Title: Saccharomyces cerevisiae CYT1 Cytochrome c1, heme protein, mitochondrial [P07143]

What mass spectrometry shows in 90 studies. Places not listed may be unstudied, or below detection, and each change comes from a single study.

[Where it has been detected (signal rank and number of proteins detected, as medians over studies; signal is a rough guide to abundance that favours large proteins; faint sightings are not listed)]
* meiotic cells [rank 360 of 2600 (1 study)]
* colonies [rank 380 of 2500 (1 study)]
* cultured cells [rank 700 of 3200 (69 studies, middle half 420 to 1300)]
* yeast bread (Triticum aestivum with Saccharomyces cerevisiae) [rank 500 of 1400 (1 study)]

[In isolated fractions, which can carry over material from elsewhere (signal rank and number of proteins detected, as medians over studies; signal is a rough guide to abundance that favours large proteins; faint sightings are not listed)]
* cultured cells, mitochondria [rank 53 of 2600 (7 studies, 11 to 220)]
* cultured cells, 3,000 g pellet [rank 300 of 3900 (1 study)]
* cultured cells, 1,000 g pellet [rank 360 of 3900 (1 study)]
* cultured cells, vacuoles [rank 410 of 2100 (1 study)]
* cultured cells, insoluble fraction [rank 520 of 3000 (2 studies, 280 to 760)]
* cultured cells, vacuolar membrane [rank 490 of 2600 (1 study)]
* cultured cells, nucleus [rank 570 of 3400 (2 studies, 210 to 920)]
* cultured cells, 6,000 g pellet [rank 730 of 4000 (1 study)]

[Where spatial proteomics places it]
* mitochondrion [yeast cells]

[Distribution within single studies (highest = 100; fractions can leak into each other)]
* fractions of cultured cells: ER membranes, Rtn1 immunoisolation 100, carbonate-washed membranes 54, crude membranes 25, whole 18
* fractions of cultured cells: 3,000 g pellet 100, 1,000 g pellet 66, 6,000 g pellet 28, 12,000 g pellet 1

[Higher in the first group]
* nitrogen limitation (C/N 50) vs carbon limitation — Saccharomyces cerevisiae chemostat cultures at dilution rate 0.2 per hour — 1.6x (n=2)
* 2 h glycerol at 37°C vs glucose, wild type — Saccharomyces cerevisiae BY4741 cells — 1.8x (n=4)
* ethanol vs glucose as carbon source, wild type — Saccharomyces cerevisiae cells — 12x (n=4)
* oleate vs glucose as carbon source — whole cells of Saccharomyces cerevisiae strain BY4741 — 2.2x (n=4)

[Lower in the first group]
* ups1Δ vs wild type — Saccharomyces cerevisiae cells grown in synthetic complete glucose medium — 3x (n=4)
* 42 °C for 60 min vs 25 °C, Hsf1-depleted Msn2/4-deleted cells — Saccharomyces cerevisiae cells — 2.1x (n=3)
* 37 °C for 60 min vs 25 °C, Hsf1-depleted Msn2/4-deleted cells — Saccharomyces cerevisiae cells — 2.2x (n=3)
* Hsf1 depletion with Msn2/Msn4 deletion vs wild type, at 37 °C for 60 min — Saccharomyces cerevisiae cells — 1.6x (n=3)
* 2 h recovery vs YPE growth, wild type — Saccharomyces cerevisiae cells — 2.1x (n=3)
* PMR1 deletion vs wild type — Saccharomyces cerevisiae cells grown on synthetic minimal glucose medium for 24 h — 1.5x (n=3)
* desiccated and rehydrated soluble fraction vs total lysate — clarified lysate of Saccharomyces cerevisiae BY4742 cells from log-phase culture — 4.9x (n=3)
* 8 mM DTT (2 h) vs untreated — whole-cell homogenate of Saccharomyces cerevisiae (strain SSY122) cells grown in SCD medium — 1.8x (n=3)

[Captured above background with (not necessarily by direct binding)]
* Mic60-PA pull-down vs untagged wild-type control — Protein A affinity purifications from Saccharomyces cerevisiae mitochondria — 13x (n=4)
* intermembrane space APEX vs no APEX, wild type — streptavidin pull-downs of biotinylated proteins from isolated mitochondria of Saccharomyces cerevisiae — 6.9x (n=4)
* Aim11-HA pull-down vs empty vector — anti-HA immunoprecipitates from isolated mitochondria of Saccharomyces cerevisiae — 7.7x (n=2)